**Xenopus laevis ticrr – Treslin [D3IUT5]**

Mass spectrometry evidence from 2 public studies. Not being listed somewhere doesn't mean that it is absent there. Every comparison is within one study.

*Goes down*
UV-C irradiated DNA vs untreated DNA, in sperm chromatin re-isolated from Xenopus laevis egg extract: 2-fold (n=4)

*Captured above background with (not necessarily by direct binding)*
SCAI-C antibody pull-down vs control IgG, in antibody pull-downs from Xenopus laevis egg extract: 2.7-fold (n=4)
DNA beads vs control, in DNA-bead pull-downs from Xenopus laevis egg extract: 14-fold (n=4)